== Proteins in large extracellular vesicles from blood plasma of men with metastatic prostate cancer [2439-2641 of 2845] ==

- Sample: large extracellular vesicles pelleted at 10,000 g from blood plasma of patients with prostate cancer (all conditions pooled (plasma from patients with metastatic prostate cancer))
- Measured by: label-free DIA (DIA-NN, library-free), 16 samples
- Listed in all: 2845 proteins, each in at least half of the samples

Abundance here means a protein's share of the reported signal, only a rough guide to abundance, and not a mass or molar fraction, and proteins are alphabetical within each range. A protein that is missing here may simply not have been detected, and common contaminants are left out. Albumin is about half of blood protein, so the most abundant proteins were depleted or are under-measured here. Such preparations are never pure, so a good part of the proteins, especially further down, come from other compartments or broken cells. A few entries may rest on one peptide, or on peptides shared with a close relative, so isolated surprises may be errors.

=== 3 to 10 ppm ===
gene,accession,protein,annotated_in
AASS,Q9UDR5,"Alpha-aminoadipic semialdehyde synthase, mitochondrial",mitochondrion
ABCB1,P08183,ATP-dependent translocase ABCB1,cell membrane and apical cell membrane
ABHD17A,Q96GS6,Alpha/beta hydrolase domain-containing protein 17A,cell membrane and endosome membrane
ACAT2,Q9BWD1,"Acetyl-CoA acetyltransferase, cytosolic",cytoplasm and cytosol
ACOX3,O15254,Peroxisomal acyl-coenzyme A oxidase 3,peroxisome
AKR1B1,P15121,Aldo-keto reductase family 1 member B1,cytoplasm
AKT2,P31751,RAC-beta serine/threonine-protein kinase,cytoplasm and nucleus
AMT,P48728,"Aminomethyltransferase, mitochondrial",mitochondrion
ARFGEF1,Q9Y6D6,Brefeldin A-inhibited guanine nucleotide-exchange protein 1,cytoplasm and perinuclear region
ARG2,P78540,"Arginase-2, mitochondrial",mitochondrion
ATP6V1D,Q9Y5K8,V-type proton ATPase subunit D,membrane and cytoplasmic vesicle
ATPAF1,Q5TC12,ATP synthase mitochondrial F1 complex assembly factor 1,mitochondrion
AZU1,P20160,Azurocidin,cytoplasmic granule membrane
BANK1,Q8NDB2,B-cell scaffold protein with ankyrin repeats,
BORCS5,Q969J3,BLOC-1-related complex subunit 5,lysosome
C17orf75,Q9HAS0,Protein Njmu-R1,Golgi and cytoplasmic vesicle
CAMK1,Q14012,Calcium/calmodulin-dependent protein kinase type 1,cytoplasm and nucleus
CAMK2D,Q13557,Calcium/calmodulin-dependent protein kinase type II subunit delta,cell membrane and sarcolemma
CAMK2G,Q13555,Calcium/calmodulin-dependent protein kinase type II subunit gamma,sarcoplasmic reticulum membrane
CCDC127,Q96BQ5,Coiled-coil domain-containing protein 127,
CCM2,Q9BSQ5,Cerebral cavernous malformations 2 protein,cytoplasm
CD2AP,Q9Y5K6,CD2-associated protein,cytoplasm and cytoskeleton
CEP131,Q9UPN4,Centrosomal protein of 131 kDa,cytoplasm and cytoskeleton
CHID1,Q9BWS9,Chitinase domain-containing protein 1,secreted and lysosome
CLEC3B,P05452,Tetranectin,secreted
CLPB,Q9H078,Mitochondrial disaggregase,mitochondrion
CNOT1,A5YKK6,CCR4-NOT transcription complex subunit 1,cytoplasm and p-body
CNPY2,Q9Y2B0,Protein canopy homolog 2,endoplasmic reticulum
COL4A2,P08572,Collagen alpha-2(IV) chain,secreted and extracellular space
COPS5,Q92905,COP9 signalosome complex subunit 5,cytoplasm and cytosol
DAPP1,Q9UN19,Dual adapter for phosphotyrosine and 3-phosphotyrosine and 3-phosphoinositide,cytoplasm and membrane
DCTD,P32321,Deoxycytidylate deaminase,
DEGS1,O15121,Sphingolipid delta(4)-desaturase DES1,mitochondrion and endoplasmic reticulum
DENR,O43583,Density-regulated protein,cytoplasm
DGUOK,Q16854,"Deoxyguanosine kinase, mitochondrial",mitochondrion
DHCR24,Q15392,Delta(24)-sterol reductase,endoplasmic reticulum and Golgi
DHTKD1,Q96HY7,2-oxoadipate dehydrogenase complex component E1,mitochondrion
EIF2B1,Q14232,Translation initiation factor eIF2B subunit alpha,cytoplasm and cytosol
EIF3F,O00303,Eukaryotic translation initiation factor 3 subunit F,cytoplasm
EIF3J,O75822,Eukaryotic translation initiation factor 3 subunit J,cytoplasm
EIF4G1,Q04637,Eukaryotic translation initiation factor 4 gamma 1,cytoplasm and nucleus
EPRS1,P07814,Bifunctional glutamate/proline--tRNA ligase,cytoplasm and cytosol
ERG28,Q9UKR5,Ergosterol biosynthetic protein 28 homolog,endoplasmic reticulum
F10,P00742,Coagulation factor X,secreted
F11,P03951,Coagulation factor XI,secreted
F8A1,P23610,40-kDa huntingtin-associated protein,cytoplasm and nucleus
FAM98A,Q8NCA5,Protein FAM98A,
FAR1,Q8WVX9,Fatty acyl-CoA reductase 1,peroxisome
FCGR3A,P08637,Low affinity immunoglobulin gamma Fc region receptor III-A,cell membrane and secreted
FER,P16591,Tyrosine-protein kinase Fer,cytoplasm and cytoskeleton
FGD3,Q5JSP0,"FYVE, RhoGEF and PH domain-containing protein 3",cytoplasm and cytoskeleton
FKBP15,Q5T1M5,FK506-binding protein 15,cytoplasm and cell projection
GAK,O14976,Cyclin-G-associated kinase,cytoplasm and perinuclear region
GART,P22102,Trifunctional purine biosynthetic protein adenosine-3,
GCN1,Q92616,Stalled ribosome sensor GCN1,cytoplasm
GDPD1,Q8N9F7,Lysophospholipase D GDPD1,cytoplasm and membrane
GIPC3,Q8TF64,PDZ domain-containing protein GIPC3,
GK2,Q14410,Glycerol kinase 2,mitochondrion and cytoplasm
GLG1,Q92896,Golgi apparatus protein 1,Golgi and cytoplasm
GOPC,Q9HD26,Golgi-associated PDZ and coiled-coil motif-containing protein,cytoplasm and Golgi
GPLD1,P80108,Phosphatidylinositol-glycan-specific phospholipase D,secreted
GSK3B,P49841,Glycogen synthase kinase-3 beta,cytoplasm and nucleus
GTPBP1,O00178,GTP-binding protein 1,cytoplasm
HACD2,Q6Y1H2,Very-long-chain (3R)-3-hydroxyacyl-CoA dehydratase 2,endoplasmic reticulum
HDHD5,Q9BXW7,Haloacid dehalogenase-like hydrolase domain-containing 5,
HDLBP,Q00341,Vigilin,cytoplasm and nucleus
HGD,Q93099,"Homogentisate 1,2-dioxygenase",
HNRNPH2,P55795,Heterogeneous nuclear ribonucleoprotein H2,nucleus and nucleoplasm
IAH1,Q2TAA2,Isoamyl acetate-hydrolyzing esterase 1 homolog,
IARS1,P41252,"Isoleucine--tRNA ligase, cytoplasmic",cytoplasm and cytosol
IGHV1-18,A0A0C4DH31,Immunoglobulin heavy variable 1-18,secreted and cell membrane
IGKV1-16,P04430,Immunoglobulin kappa variable 1-16,secreted and cell membrane
IGLL1,P15814,Immunoglobulin lambda-like polypeptide 1,endoplasmic reticulum and secreted
IGLV3-10/IGLV3-25,A0A075B6K4,Immunoglobulin lambda variable 3-10,secreted and cell membrane
IMPDH2,P12268,Inosine-5'-monophosphate dehydrogenase 2,cytoplasm and nucleus
INPPL1,O15357,"Phosphatidylinositol 3,4,5-trisphosphate 5-phosphatase 2",cytoplasm and cytosol
ITFG1,Q8TB96,T-cell immunomodulatory protein,secreted and membrane
ITGAM,P11215,Integrin alpha-M,cell membrane and membrane raft
ITM2B,Q9Y287,Integral membrane protein 2B,Golgi and cell membrane
JTB,O76095,Protein JTB,membrane and mitochondrion
KANK2,Q63ZY3,KN motif and ankyrin repeat domain-containing protein 2,cytoplasm and mitochondrion
KCMF1,Q9P0J7,E3 ubiquitin-protein ligase KCMF1,cytoplasm and late endosome
KLC4,Q9NSK0,Kinesin light chain 4,cytoplasm and cytoskeleton
LAMA5,O15230,Laminin subunit alpha-5,secreted and extracellular space
LAMB2,P55268,Laminin subunit beta-2,secreted and extracellular space
LARS1,Q9P2J5,"Leucine--tRNA ligase, cytoplasmic",cytoplasm
LRCH3,Q96II8,DISP complex protein LRCH3,cytoplasm
LRRFIP1,Q32MZ4,Leucine-rich repeat flightless-interacting protein 1,nucleus and cytoplasm
MAN2C1,Q9NTJ4,Alpha-mannosidase 2C1,cytoplasm
MAP2K3,P46734,Dual specificity mitogen-activated protein kinase kinase 3,
MECR,Q9BV79,"Enoyl-[acyl-carrier-protein] reductase, mitochondrial",mitochondrion and cytoplasm
MEST,Q5EB52,Mesoderm-specific transcript homolog protein,endoplasmic reticulum
MIGA2,Q7L4E1,Mitoguardin 2,mitochondrion
MINK1,Q8N4C8,Misshapen-like kinase 1,cytoplasm and postsynaptic density
MOB3C,Q70IA8,MOB kinase activator 3C,
MRPL10,Q7Z7H8,Large ribosomal subunit protein uL10m,mitochondrion
MRPL27,Q9P0M9,Large ribosomal subunit protein bL27m,mitochondrion
MRPL44,Q9H9J2,Large ribosomal subunit protein mL44,mitochondrion
MRPS17,Q9Y2R5,Small ribosomal subunit protein uS17m,mitochondrion
MRPS31,Q92665,Small ribosomal subunit protein mS31,mitochondrion
MTAP,Q13126,S-methyl-5'-thioadenosine phosphorylase,cytoplasm and nucleus
MTFP1,Q9UDX5,Mitochondrial fission process protein 1,mitochondrion
MTFR1L,Q9H019,Mitochondrial fission regulator 1-like,mitochondrion
MTHFD1L,Q6UB35,"Monofunctional C1-tetrahydrofolate synthase, mitochondrial",mitochondrion
MTIF2,P46199,"Translation initiation factor IF-2, mitochondrial",mitochondrion
MYO1E,Q12965,Unconventional myosin-Ie,cytoplasm and cytoskeleton
NAXD,Q8IW45,ATP-dependent (S)-NAD(P)H-hydrate dehydratase,mitochondrion
NFKB1,P19838,Nuclear factor NF-kappa-B p105 subunit,cytoplasm and nucleus
NFS1,Q9Y697,Cysteine desulfurase,mitochondrion and cytoplasm
NSFL1C,Q9UNZ2,NSFL1 cofactor p47,nucleus and Golgi
NUBP2,Q9Y5Y2,Cytosolic Fe-S cluster assembly factor NUBP2,nucleus and cytoplasm
NUBPL,Q8TB37,Iron-sulfur cluster transfer protein NUBPL,mitochondrion
NUCB1,Q02818,Nucleobindin-1,Golgi and cytoplasm
PAK2,Q13177,Serine/threonine-protein kinase PAK 2,cytoplasm and nucleus
PARD3,Q8TEW0,Partitioning defective 3 homolog,cytoplasm and endomembrane system
PDGFB,P01127,Platelet-derived growth factor subunit B,secreted
PDGFD,Q9GZP0,Platelet-derived growth factor D,secreted
PFDN2,Q9UHV9,Prefoldin subunit 2,nucleus and cytoplasm
PIGG,Q5H8A4,"GPI ethanolamine phosphate transferase 2, catalytic subunit",endoplasmic reticulum
PLA2G15,Q8NCC3,Lysosomal phospholipase A and acyltransferase,lysosome and secreted
PLIN3,O60664,Perilipin-3,lipid droplet and endosome membrane
PLOD2,O00469,"Procollagen-lysine,2-oxoglutarate 5-dioxygenase 2",rough endoplasmic reticulum membrane
PLSCR1,O15162,Phospholipid scramblase 1,cell membrane and nucleus
PMM2,O15305,Phosphomannomutase 2,cytoplasm
PMVK,Q15126,Phosphomevalonate kinase,cytoplasm and cytosol
PRKAR1B,P31321,cAMP-dependent protein kinase type I-beta regulatory subunit,cell membrane
PROSER2,Q86WR7,Proline and serine-rich protein 2,
PRTN3,P24158,Myeloblastin,cytoplasmic granule and secreted
PSMB10,P40306,Proteasome subunit beta type-10,cytoplasm and nucleus
PSMB7,Q99436,Proteasome subunit beta type-7,cytoplasm and nucleus
PTGIR,P43119,Prostacyclin receptor,cell membrane
PTPMT1,Q8WUK0,Phosphatidylglycerophosphatase and protein-tyrosine phosphatase 1,mitochondrion
PTPRF,P10586,Receptor-type tyrosine-protein phosphatase F,membrane
RAB24,Q969Q5,Ras-related protein Rab-24,cytoplasm and cytosol
REEP3,Q6NUK4,Receptor expression-enhancing protein 3,endoplasmic reticulum
RELCH,Q9P260,RAB11-binding protein RELCH,recycling endosome and Golgi
RETREG2,Q8NC44,Reticulophagy regulator 2,endoplasmic reticulum
REXO2,Q9Y3B8,"Oligoribonuclease, mitochondrial",mitochondrion and cytoplasm
RMND1,Q9NWS8,Required for meiotic nuclear division protein 1 homolog,mitochondrion
RO60,P10155,RNA-binding protein RO60,cytoplasm
RPL12,P30050,Large ribosomal subunit protein uL11,cytoplasm
RPLP0,P05388,Large ribosomal subunit protein uL10,nucleus and cytoplasm
SAMD14,Q8IZD0,Sterile alpha motif domain-containing protein 14,
SAR1B,Q9Y6B6,Small COPII coat GTPase SAR1B,endoplasmic reticulum and Golgi
SEC23IP,Q9Y6Y8,SEC23-interacting protein,cytoplasmic vesicle and copii-coated vesicle membrane
SEMA3F,Q13275,Semaphorin-3F,secreted
SERPINA5,P05154,Plasma serine protease inhibitor,secreted and extracellular space
SH3PXD2A,Q5TCZ1,SH3 and PX domain-containing protein 2A,cytoplasm and cell projection
SLC16A1,P53985,Monocarboxylate transporter 1,cell membrane and basolateral cell membrane
SLC35B1,P78383,Solute carrier family 35 member B1,endoplasmic reticulum
SLK,Q9H2G2,STE20-like serine/threonine-protein kinase,cytoplasm
STK39,Q9UEW8,STE20/SPS1-related proline-alanine-rich protein kinase,cytoplasm and nucleus
SUCNR1,Q9BXA5,Succinate receptor 1,cell membrane
SUGT1,Q9Y2Z0,Protein SGT1 homolog,cytoplasm and nucleus
SVEP1,Q4LDE5,"Sushi, von Willebrand factor type A, EGF and pentraxin domain-containing protein 1",secreted and nucleus
TACC3,Q9Y6A5,Transforming acidic coiled-coil-containing protein 3,cytoplasm and cytoskeleton
TFG,Q92734,Protein TFG,endoplasmic reticulum
TIPRL,O75663,TIP41-like protein,cytoplasm
TMEM65,Q6PI78,Transmembrane protein 65,cell membrane and mitochondrion
TMIGD2,Q96BF3,Transmembrane and immunoglobulin domain-containing protein 2,cell membrane
TMUB1,Q9BVT8,Transmembrane and ubiquitin-like domain-containing protein 1,membrane and postsynaptic cell membrane
TNFRSF14,Q92956,Tumor necrosis factor receptor superfamily member 14,cell membrane
TNPO1,Q92973,Transportin-1,cytoplasm and nucleus
TNXB,P22105,Tenascin-X,secreted and extracellular space
TOMM20,Q15388,Mitochondrial import receptor subunit TOM20 homolog,mitochondrion
TOR1AIP1,Q5JTV8,Torsin-1A-interacting protein 1,nucleus
TRAPPC10,P48553,Trafficking protein particle complex subunit 10,Golgi
TRAPPC13,A5PLN9,Trafficking protein particle complex subunit 13,
TRIM21,P19474,E3 ubiquitin-protein ligase TRIM21,cytoplasm and cytoplasmic vesicle
TSN,Q15631,Translin,cytoplasm and nucleus
U2SURP,O15042,U2 snRNP-associated SURP motif-containing protein,nucleus
UFSP2,Q9NUQ7,Ufm1-specific protease 2,endoplasmic reticulum and cytoplasm
VAT1,Q99536,Synaptic vesicle membrane protein VAT-1 homolog,cytoplasm and mitochondrion
VPS29,Q9UBQ0,Vacuolar protein sorting-associated protein 29,cytoplasm and membrane
VPS33A,Q96AX1,Vacuolar protein sorting-associated protein 33A,cytoplasmic vesicle and late endosome membrane
WASF3/WASF2,Q9UPY6,Actin-binding protein WASF3,cytoplasm and cytoskeleton
WDR26,Q9H7D7,WD repeat-containing protein 26,cytoplasm and nucleus
WDR77,Q9BQA1,Methylosome protein WDR77,nucleus and cytoplasm
XK,P51811,Endoplasmic reticulum membrane adapter protein XK,endoplasmic reticulum
YIPF5,Q969M3,Protein YIPF5,endoplasmic reticulum and Golgi

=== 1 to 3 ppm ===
symbol,protein_id,name,annotated_in
BLOC1S2,Q6QNY1,Biogenesis of lysosome-related organelles complex 1 subunit 2,cytoplasm and cytoskeleton
CDKN1A,P38936,Cyclin-dependent kinase inhibitor 1,cytoplasm and nucleus
CUL3,Q13618,Cullin-3,nucleus and Golgi
DYRK1A,Q13627,Dual specificity tyrosine-phosphorylation-regulated kinase 1A,nucleus
HCCS,P53701,Holocytochrome c-type synthase,mitochondrion and membrane
HGS,O14964,Hepatocyte growth factor-regulated tyrosine kinase substrate,cytoplasm and early endosome membrane
IGHV3-13,P01766,Immunoglobulin heavy variable 3-13,secreted and cell membrane
ITPRID2,P28290,Protein ITPRID2,cytoplasm
KPNA4,O00629,Importin subunit alpha-3,cytoplasm and nucleus
LGALS12,Q96DT0,Galectin-12,nucleus
ME3,Q16798,"NADP-dependent malic enzyme, mitochondrial",mitochondrion
MMP1,P03956,Interstitial collagenase,secreted and extracellular space
MMS19,Q96T76,MMS19 nucleotide excision repair protein homolog,nucleus and cytoplasm
MROH1,Q8NDA8,Maestro heat-like repeat-containing protein family member 1,lysosome
MTPAP,Q9NVV4,"Poly(A) RNA polymerase, mitochondrial",cytoplasm and mitochondrion
NEK7,Q8TDX7,Serine/threonine-protein kinase Nek7,nucleus and cytoplasm
RMDN1,Q96DB5,Regulator of microtubule dynamics protein 1,cytoplasm and cytoskeleton
SEMA7A,O75326,Semaphorin-7A,cell membrane
THBD,P07204,Thrombomodulin,membrane
TRAPPC12,Q8WVT3,Trafficking protein particle complex subunit 12,endoplasmic reticulum and nucleus
UBE3C,Q15386,Ubiquitin-protein ligase E3C,
UBR1,Q8IWV7,E3 ubiquitin-protein ligase UBR1,cytoplasm and cytosol
VNN1,O95497,Pantetheinase,cell membrane